## GIT1 – Glycerophosphoinositol transporter 1 in Saccharomyces cerevisiae

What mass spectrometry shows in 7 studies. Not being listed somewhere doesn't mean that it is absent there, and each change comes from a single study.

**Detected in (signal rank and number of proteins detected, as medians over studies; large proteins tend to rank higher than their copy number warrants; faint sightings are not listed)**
- cultured cells: #2100 of 3700 (5 studies, 850 to 3100)

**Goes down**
- exponentially growing Saccharomyces cerevisiae W303 cells in YEPD medium at 25 °C; ubc4 deletion vs wild type: 2.5× (n=3)
- Saccharomyces cerevisiae W303-derived yeast cells; pho81 deletion vs wild type, both under phosphate starvation: quantified only in WT phosphate-starved (n=3)
- Saccharomyces cerevisiae W303-derived yeast cells; atg13 pho81 double deletion vs wild type, both under phosphate starvation: quantified only in WT phosphate-starved (n=3)

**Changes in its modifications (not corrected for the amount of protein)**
- S511 phosphorylation (P25346): Saccharomyces cerevisiae cells grown in synthetic dextrose complete medium; rapamycin for 1 h vs untreated, in npr1 deletion cells: 3.4× higher (n=3)
- S511 phosphorylation (P25346): Saccharomyces cerevisiae wild-type cells grown in synthetic dextrose complete medium; nitrogen starvation vs exponential growth, wild type: 1.9× higher (n=6)
- S8 phosphorylation (P25346): Saccharomyces cerevisiae cells grown in synthetic dextrose complete medium; rapamycin for 1 h vs untreated, in npr1 deletion cells: 3.4× higher (n=3)